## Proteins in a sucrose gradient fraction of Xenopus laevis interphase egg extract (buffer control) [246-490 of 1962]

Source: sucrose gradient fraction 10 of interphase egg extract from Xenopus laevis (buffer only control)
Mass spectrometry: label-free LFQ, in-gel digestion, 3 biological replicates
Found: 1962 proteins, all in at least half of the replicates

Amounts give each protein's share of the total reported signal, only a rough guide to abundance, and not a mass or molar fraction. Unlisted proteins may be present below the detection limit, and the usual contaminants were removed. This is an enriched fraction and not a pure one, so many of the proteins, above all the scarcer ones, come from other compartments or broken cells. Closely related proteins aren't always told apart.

gene,protein_id,protein_name,share (%),seen_in
lsm14a-b,Q8AVJ2,Protein LSM14 homolog A-B,0.086,3/3
atp1a1.S,Q7ZSX5,Sodium/potassium-transporting ATPase subunit alpha,0.086,3/3
tmed10.L,Q9PT59,MGC85513 protein,0.085,3/3
LOC108698757,A0A8J0TC52,40S ribosomal protein S29,0.085,3/3
reep5.S,Q6NUD6,Receptor expression-enhancing protein,0.084,3/3
aimp1.S,A0A8J0TR51,aminoacyl tRNA synthetase complex-interacting multifunctional protein 1 S homeolog isoform X1,0.082,3/3
calr.S,Q7ZXY3,Calreticulin,0.082,3/3
rps27.L,A0A8J1LKU3,40S ribosomal protein S27,0.081,3/3
cnpy2.L,A0A8J1M5U4,Uncharacterized protein LOC734679 isoform X1,0.081,3/3
myof.L,A0A8J0T9Y7,myoferlin isoform X1,0.079,3/3
copg1.L,Q6P7I2,Coatomer subunit gamma,0.078,3/3
rab7a.S,Q6DCV5,"RAB7A, member RAS oncogene family S homeolog",0.078,3/3
rtn4.L,Q6JRV8,Reticulon,0.078,3/3
LOC108713228,A0A1L8GUZ9,eukaryotic translation initiation factor 4E,0.077,3/3
psmb7.L,A0A1L8F6D8,Proteasome subunit beta,0.077,3/3
btf3l4,Q4KLF5,Transcription factor BTF3 homolog 4,0.077,3/3
pelp1,Q58HI1,"Proline-, glutamic acid- and leucine-rich protein 1",0.076,3/3
mov10.L,A0A8J1M8M9,RNA helicase,0.076,3/3
cct4.S,Q5XGW4,T-complex protein 1 subunit delta,0.076,3/3
ppia.S,Q8AVP8,Peptidyl-prolyl cis-trans isomerase,0.075,3/3
paics.1.L,A0A1L8HTT3,multifunctional protein ADE2-like isoform X1,0.075,3/3
rpl8,P41116,Large ribosomal subunit protein uL2,0.075,3/3
kpna2,P52171,Importin subunit alpha-1,0.075,3/3
pcm1,Q9PVV4,Pericentriolar material 1 protein,0.074,3/3
kpna1,P52170,Importin subunit alpha-5,0.074,3/3
XB5733004.L,Q0IH65,LOC733268 protein,0.074,3/3
upb1.S,Q68F26,MGC82230 protein,0.074,3/3
atp5f1a,P08428,"ATP synthase F(1) complex subunit alpha, mitochondrial",0.074,3/3
rtcb.S,A0A1L8GQR4,RNA-splicing ligase RtcB homolog,0.074,3/3
prdx2.L,Q6ING3,MGC83078 protein,0.074,3/3
lnpep.L,Q5U5D5,LOC495293 protein,0.073,3/3
P62799,P62799,Histone H4,0.073,3/3
cpne3.S,A0A1L8FTG7,copine-3,0.073,3/3
srprb.L,Q7SYX3,Signal recognition particle receptor subunit beta,0.073,3/3
lap3.L,A0A1L8HTP1,Cytosol aminopeptidase,0.072,3/3
tubgcp2.L,A0A8J0T6B8,Gamma-tubulin complex component,0.072,3/3
igf2bp3-a,O73932,Insulin-like growth factor 2 mRNA-binding protein 3-A,0.072,3/3
habp4.S,Q6NRY1,Intracellular hyaluronan-binding protein 4.S,0.071,3/3
psmb1.S,Q7ZYL1,Proteasome subunit beta,0.071,3/3
pcyox1.L,A0A1L8H1E6,prenylcysteine oxidase isoform X1,0.071,3/3
iars1.L,A0A1L8GP15,isoleucine--tRNA ligase,0.071,3/3
cgl.2.S,Q91719,Cortical granule lectin,0.071,3/3
eprs1.S,A0A8J1KR56,glutamyl-prolyl-tRNA synthetase 1 S homeolog isoform X1,0.07,3/3
ddx20.L,A0A1L8HF67,RNA helicase,0.069,3/3
pdia6.S,Q7ZWN2,Protein disulfide-isomerase A6,0.069,3/3
spcs3.L,Q6IP12,Signal peptidase complex subunit 3,0.069,3/3
nomo3.L,A0A1L8EXK5,NODAL modulator 3 L homeolog isoform X1,0.069,3/3
rps23.S,Q6AZL9,40S ribosomal protein S23,0.069,3/3
alg8.S,Q6NRA2,"Alpha-1,3-glucosyltransferase",0.069,3/3
poglut3.L,Q0IH54,LOC443629 protein,0.068,3/3
pgrmc1.L,Q6GQL5,MGC79067 protein,0.068,3/3
cfl1-b,P45593,Cofilin-1-B,0.068,3/3
gpi.L,A0A1L8GL32,Glucose-6-phosphate isomerase,0.068,3/3
mlec-a,Q6INX3,Malectin-A,0.068,3/3
gemin8.S,A1L2Q9,LOC100036923 protein,0.068,3/3
psmb4.S,A0A1L8F592,Proteasome subunit beta,0.066,3/3
rps12.L,Q7ZY09,40S ribosomal protein S12,0.066,3/3
rps19.L,A0A1L8FNR9,40S ribosomal protein S19,0.066,3/3
pkm,Q92122,Pyruvate kinase PKM,0.065,3/3
XB5838993.L,A0A1L8GNX1,leucine-rich repeat-containing protein 15,0.065,3/3
LOC108715604,A0A8J1KJD2,sterol carrier protein 2-like,0.065,3/3
rpl7a.S,Q6GQB2,60S ribosomal protein L7a,0.065,3/3
sec11a.L,Q7SZ27,Signal peptidase complex catalytic subunit SEC11,0.064,3/3
psmb7.S,Q68EX4,Proteasome subunit beta,0.064,3/3
cldn6.L,Q6DDV3,Claudin,0.063,2/3
upk3a.L,Q75W53,LOC398743 protein,0.063,3/3
eif2s3.L,A0A1L8HDJ0,protein-synthesizing GTPase,0.063,3/3
LOC108696751,A0A8J0TBU3,uroplakin-2-like,0.063,3/3
acly.L,A0A8J0TTH1,ATP-citrate synthase,0.063,3/3
cnpy2.S,Q6GPD6,MGC80474 protein,0.063,3/3
arl6ip5.L,A0A8J0UYX4,PRA1 family protein,0.063,3/3
elk4.S,A0A8J1MC10,"ELK4, ETS transcription factor S homeolog isoform X1",0.063,3/3
snrpd2.L,Q5HZQ7,Small nuclear ribonucleoprotein Sm D2,0.062,3/3
eif2s1,Q7ZTK4,Eukaryotic translation initiation factor 2 subunit 1,0.062,3/3
gsn.S,A0A8J0TN99,Gelsolin,0.062,3/3
rpl5-a,P15125,Large ribosomal subunit protein uL18A,0.062,3/3
btf3.S,A0A8J1LS08,Transcription factor BTF3,0.062,3/3
bcap31.L,A0A8J0U7C6,Endoplasmic reticulum transmembrane protein,0.061,3/3
svil.L,A0A8J1KWT2,supervillin isoform X1,0.061,3/3
gemin2.S,A0A8J0Q0J7,Gem-associated protein 2,0.061,3/3
psmd8.L,A2RV94,26S proteasome non-ATPase regulatory subunit 8,0.06,3/3
Q2VPL0,Q2VPL0,MGC131362 protein,0.06,3/3
tfrc.S,A0A1L8G3V8,Transferrin receptor protein 1,0.06,3/3
ldha,P42120,L-lactate dehydrogenase A chain,0.059,3/3
ostc-a,Q6GNY6,Oligosaccharyltransferase complex subunit ostc-A,0.059,3/3
wls-b,Q5FWK6,Protein wntless homolog B,0.059,3/3
A1L3J1,A1L3J1,Basigin,0.059,3/3
dctn2-a,Q66J30,Dynactin subunit 2-A,0.059,3/3
ran,P52301,GTP-binding nuclear protein Ran,0.058,3/3
ddost.L,A0A1L8FPF9,Dolichyl-diphosphooligosaccharide--protein glycosyltransferase 48 kDa subunit,0.058,3/3
rps6,P39017,Small ribosomal subunit protein eS6,0.058,3/3
lima1.L,Q5XH65,LIM domain and actin binding 1 L homeolog,0.057,3/3
nup35.L,Q90XA9,Nucleoporin NUP53,0.057,3/3
snd1.S,Q7ZX88,Staphylococcal nuclease domain-containing protein,0.057,3/3
hnrnpab.S,Q6GM69,Vg1 mRNA binding protein 40,0.057,3/3
eif2a.L,A0A1L8GAF3,Eukaryotic translation initiation factor 2A,0.057,3/3
ahcy-b,O93477,Adenosylhomocysteinase B,0.057,3/3
dars1.S,Q8AVK0,"Aspartate--tRNA ligase, cytoplasmic",0.056,3/3
fau.L,Q4KLF0,MGC116435 protein,0.056,3/3
eif1ax.L,Q6NU16,Eukaryotic translation initiation factor 4C,0.056,3/3
eif3f.S,A0A1L8F4T2,Eukaryotic translation initiation factor 3 subunit F,0.056,3/3
Q6PAW9,Q6PAW9,MGC68629 protein,0.056,3/3
psmd12.L,Q6NRX6,MGC81129 protein,0.056,3/3
qars1.L,A0A1L8GQ05,glutamine--tRNA ligase,0.056,3/3
A0A8J0TB09,A0A8J0TB09,Coatomer subunit delta,0.056,3/3
kars1.L,Q801R2,Lysine--tRNA ligase,0.055,3/3
cltc.L,A0A8J1M5G2,Clathrin heavy chain,0.055,3/3
mesd.S,A0A1L8GSS0,LRP chaperone MESD,0.055,3/3
atl3.L,A0A8J0V0N4,atlastin-3 isoform X1,0.055,3/3
rpl10a,Q7ZYS8,Large ribosomal subunit protein uL1,0.054,3/3
rtn4.S,Q6JRV1,Reticulon,0.054,3/3
eef1d,P29693,Elongation factor 1-delta,0.054,3/3
rars1.S,A0A1L8GVE9,"Arginine--tRNA ligase, cytoplasmic",0.054,3/3
arsh.L,A0A8J1M5I1,arylsulfatase family member H L homeolog isoform X1,0.054,3/3
tubgcp3,O73787,Gamma-tubulin complex component 3 homolog,0.054,3/3
eif3b,Q569Z1,Eukaryotic translation initiation factor 3 subunit B,0.054,3/3
m6pr.L,Q32NU6,M6pr protein,0.053,3/3
LOC108717216,A0A8J1L360,mitotic-spindle organizing protein 2B isoform X1,0.053,3/3
g3bp1.S,A0A8J0UMJ8,ras GTPase-activating protein-binding protein 1 isoform X1,0.053,3/3
epcam.S,Q6DCY7,Tacstd1-prov protein,0.052,3/3
ddx1,A2VD92,ATP-dependent RNA helicase DDX1,0.052,3/3
sytl2.L,A0A8J0U9C5,Synaptotagmin-like protein 2,0.052,2/3
acaa1.L,Q7SYR2,"3-ketoacyl-CoA thiolase, peroxisomal",0.052,3/3
ruvbl1,Q9DE26,RuvB-like 1,0.052,3/3
g3bp2.L,A0A8J0UCJ4,G3BP stress granule assembly factor 2 L homeolog isoform X1,0.052,3/3
hspd1.L,A0A1L8EX90,"60 kDa heat shock protein, mitochondrial",0.052,3/3
h6pd.L,A0A1L8FM13,GDH/6PGL endoplasmic bifunctional protein isoform X1,0.052,3/3
hsp90ab1,Q6AZV1,Heat shock cognate protein HSP 90-beta,0.052,3/3
A0A1L8HGE0,A0A1L8HGE0,ribosomal protein L24 L homeolog isoform X1,0.052,3/3
eif2a,Q7ZY11,Eukaryotic translation initiation factor 2A,0.051,3/3
LOC108699777,A0A1L8F032,cytoplasmic dynein 1 heavy chain 1 isoform X1,0.051,3/3
rpl22,P50886,Large ribosomal subunit protein eL22,0.051,3/3
psma6.S,Q5XGL4,Proteasome subunit alpha type,0.051,3/3
mmcm3,P49739,Maternal DNA replication licensing factor mcm3,0.05,3/3
naca.S,A0A8J1MBE5,nascent polypeptide-associated complex subunit alpha isoform X1,0.05,3/3
dad1,P46967,Dolichyl-diphosphooligosaccharide--protein glycosyltransferase subunit dad1,0.05,3/3
Q7ZX87,Q7ZX87,Sec61 translocon alpha 1 subunit S homeolog,0.05,3/3
rpl30.L,Q6GNF2,60S ribosomal protein L30,0.049,3/3
eif3l.S,A0A8J0V7Q3,Eukaryotic translation initiation factor 3 subunit L,0.049,3/3
A1L2T4,A1L2T4,LOC100036945 protein,0.049,3/3
mogs.L,B1WBB6,Mannosyl-oligosaccharide glucosidase,0.049,3/3
snrnp200.S,A0A1L8GS40,U5 small nuclear ribonucleoprotein 200 kDa helicase,0.049,3/3
nup210.L,A0A8J0U374,nuclear pore membrane glycoprotein 210,0.049,3/3
rpl6.L,A0A1L8I1W4,60S ribosomal protein L6,0.049,3/3
A0A8J0TDX4,A0A8J0TDX4,ER membrane protein complex subunit 1,0.049,3/3
zp3.L,A0A1L8H3Q4,Zona pellucida sperm-binding protein 3,0.049,3/3
sumf1.L,A0A1L8GPM5,formylglycine-generating enzyme,0.049,3/3
vars1.S,Q5U5C2,Valine--tRNA ligase,0.048,3/3
LOC495046,Q4KLX4,Calcium-transporting ATPase,0.048,3/3
lsm14a-a,A0A8M2,Protein LSM14 homolog A-A,0.048,3/3
eif4g1.S,A0A8J0VJ95,"eukaryotic translation initiation factor 4 gamma, 1 S homeolog isoform X3",0.048,3/3
rpl35a,P02434,Large ribosomal subunit protein eL33,0.048,3/3
uggt1.L,A0A1L8GB77,UDP-glucose:glycoprotein glucosyltransferase 1 isoform X1,0.047,3/3
hacl1.L,Q6DDN7,2-hydroxyacyl-CoA lyase 1 L homeolog,0.047,3/3
dctn1.L,A0A8J1N155,Dynactin subunit 1,0.047,3/3
LOC108711198,A0A1L8HVB0,Starch-binding domain-containing protein 1,0.047,3/3
zp3.S,Q91728,Zona pellucida sperm-binding protein 3,0.047,3/3
aldoa.L,Q3KPP7,Fructose-bisphosphate aldolase,0.047,3/3
cap1.L,Q6DE60,Adenylyl cyclase-associated protein,0.047,3/3
Q68EW8,Q68EW8,Secretory carrier-associated membrane protein,0.046,3/3
A0A1L8FJZ5,A0A1L8FJZ5,calcium/calmodulin-dependent protein kinase,0.046,3/3
hsd17b4.L,Q6GMC3,MGC81885 protein,0.046,3/3
hdlbp.L,A0A1L8GAR0,vigilin,0.046,3/3
A0A8J0TZY3,A0A8J0TZY3,60S ribosomal protein L9,0.046,3/3
dnpep.L,Q6GQ61,Aspartyl aminopeptidase,0.046,3/3
npm1,P07222,Nucleophosmin,0.046,3/3
mcm7-b/mcm7-a,Q7ZXB1,DNA replication licensing factor mcm7-B,0.046,3/3
stt3b.L,A0A1L8FWE4,dolichyl-diphosphooligosaccharide--protein glycotransferase,0.045,3/3
ecpas.L,A2RV60,LOC100037132 protein,0.045,3/3
ssb-b,P28049,Lupus La protein homolog B,0.045,3/3
caprin1.L,B7ZQZ7,Uncharacterized protein LOC100653491,0.045,3/3
nup133.L,A0A1L8H1I9,nuclear pore complex protein Nup133,0.045,3/3
rpl18-b,P02412,Large ribosomal subunit protein eL18B,0.045,3/3
znf326,A2RV70,DBIRD complex subunit ZNF326,0.044,3/3
g3bp2.S,A0A1L8HMF0,ras GTPase-activating protein-binding protein 2 isoform X2,0.044,3/3
atp6v1b2.L,A0A1L8H210,Vacuolar proton pump subunit B,0.044,3/3
rpl10.L,A0A1L8F5F1,60S ribosomal protein L10,0.044,3/3
pgrmc2.S,Q3KPW2,MGC131268 protein,0.044,3/3
rpl13.S,Q6DJN5,60S ribosomal protein L13,0.044,3/3
mtdh.S,Q4QR19,LOC446286 protein,0.044,3/3
polr3a.L,Q7ZXW5,DNA-directed RNA polymerase subunit,0.043,3/3
snrpd3,P62323,Small nuclear ribonucleoprotein Sm D3,0.043,3/3
hpgds.S,Q7SZA7,XlGSTS1-1 protein,0.043,3/3
abcf1.L,Q66J73,ATP-binding cassette sub-family F member 1,0.043,3/3
lman1.S,A0A8J0PR82,"lectin, mannose binding 1 S homeolog precursor",0.043,3/3
rab14.S,Q640I3,Ras-related protein Rab-14,0.043,3/3
tmem33.S,A0A8J0UAM9,transmembrane protein 33 isoform X1,0.043,3/3
rpl15.L,Q7ZWZ7,Ribosomal protein L15,0.042,3/3
erp44.L,Q3B8B4,endoplasmic reticulum protein 44 L homeolog precursor,0.042,3/3
ilf3-b,Q6DD04,Interleukin enhancer-binding factor 3-B,0.042,3/3
Q4ZJ76,Q4ZJ76,SOUL/heme-binding protein,0.042,3/3
rpl13a.L,Q7ZY48,60S ribosomal protein L13a,0.042,3/3
iars1.S,A0A1L8GH96,isoleucine--tRNA ligase,0.042,3/3
cpne1.L,A0A8J0TRS1,copine I L homeolog isoform X1,0.042,3/3
mydgf.L,A0A1L8HWB4,myeloid-derived growth factor,0.042,3/3
psmb5.S,A0A1L8HPN0,Proteasome subunit beta,0.041,3/3
ovch1.L,Q91674,Polyprotein,0.041,3/3
acsl1.S,A0A1L8HLF9,Long-chain-fatty-acid--CoA ligase,0.041,3/3
orc1.L,P70049,Origin recognition complex subunit 1,0.041,3/3
ncln.L,Q6GQK1,Nicalin,0.041,3/3
cndp2.S,Q7T0R7,CNDP dipeptidase 2 b,0.041,3/3
copb2.S,Q7ZTR0,Coatomer subunit beta,0.041,3/3
pigk.S,A0A1L8GFD8,GPI-anchor transamidase,0.041,3/3
Q3B8K1,Q3B8K1,vesicle-trafficking protein SEC22b-b precursor,0.041,3/3
apmap.L,A0A1L8G7U4,Adipocyte plasma membrane-associated protein,0.041,3/3
ruvbl2,Q9DE27,RuvB-like 2,0.041,3/3
nup155.L,Q7ZWL0,Nup155-prov protein,0.04,3/3
prpf8.S,Q7ZX28,Prp-8-prov protein,0.04,3/3
nup214.L,Q9PVZ2,Nucleoporin CAN,0.04,3/3
dctn2-b,Q6IRB3,Dynactin subunit 2-B,0.04,3/3
nmt1.L,Q7ZYT2,Glycylpeptide N-tetradecanoyltransferase,0.04,3/3
Q6AZL6,Q6AZL6,RNA helicase,0.04,3/3
atic.L,Q3KQ54,Bifunctional purine biosynthesis protein ATIC,0.04,3/3
cox4i2.S,Q6DJG5,Cytochrome c oxidase subunit 4,0.04,3/3
cisd2-b,Q6AZG1,CDGSH iron-sulfur domain-containing protein 2B,0.04,3/3
rpl27a,P47830,Large ribosomal subunit protein uL15,0.04,3/3
strap.L,A0A8J0UNT3,serine-threonine kinase receptor-associated protein isoform X1,0.04,3/3
LOC108698575,A0A8J0TBC2,Valine--tRNA ligase,0.04,3/3
pigs.L,Q6AX37,MGC86278 protein,0.04,3/3
p4ha1.L,A0A8J1L5B8,procollagen-proline 4-dioxygenase,0.04,3/3
rpl4-b,P02385,Large ribosomal subunit protein uL4B,0.04,3/3
prmt5.L,Q2VPH9,Protein arginine N-methyltransferase 5,0.039,3/3
rap1b,Q7ZXH7,Ras-related protein Rap-1b,0.039,3/3
Q7ZXZ9,Q7ZXZ9,116 kDa U5 small nuclear ribonucleoprotein component,0.039,3/3
prkra-a/prkra-b,Q7ZYA5,Interferon-inducible double-stranded RNA-dependent protein kinase activator A homolog A,0.039,3/3
hnrnpk.L,A0A8J1KSS8,Heterogeneous nuclear ribonucleoprotein K,0.039,3/3
rplp0.L,A0A1L8I062,60S acidic ribosomal protein P0,0.039,3/3
rpl26l1.S,A0A1L8GV48,60S ribosomal protein L26,0.039,3/3
upk1b.S,A0A8J1MBK1,Uroplakin-1b,0.039,3/3
rab11a.L,Q642Q5,MGC84419 protein,0.039,3/3
txndc12.S,Q7ZXX7,Thioredoxin domain-containing protein 12,0.039,3/3
wfs1.L,Q32NP9,MGC130985 protein,0.038,3/3
aimp2.S,Q6INU4,Aminoacyl tRNA synthase complex-interacting multifunctional protein 2,0.038,3/3
atp6v1a.L,Q4KLX0,H(+)-transporting two-sector ATPase,0.038,3/3
mcm4-b/mcm4-a,P30664,DNA replication licensing factor mcm4-B,0.038,3/3
sdf2l1.S,Q6DD41,MGC80358 protein,0.038,3/3
map4.L,A0A8J0VMN2,Microtubule-associated protein,0.038,3/3
Q6NTR4,Q6NTR4,60S ribosomal protein L14,0.038,3/3
mcm5-a/mcm5-b,P55862,DNA replication licensing factor mcm5-A,0.038,3/3
stt3a.S,A0A8J0T6G3,dolichyl-diphosphooligosaccharide--protein glycotransferase,0.037,3/3
ranbp2.L,A0A8J1MB46,E3 SUMO-protein ligase RanBP2 isoform X1,0.037,3/3
A0A1L8F860,A0A1L8F860,gem-associated protein 7,0.037,3/3
kdsr.L,A0A8J0VMQ0,3-dehydrosphinganine reductase,0.037,3/3
copa.L,A0A8J0TIC5,Coatomer subunit alpha,0.037,3/3
sacm1l,Q6GM29,Phosphatidylinositol-3-phosphatase SAC1,0.037,3/3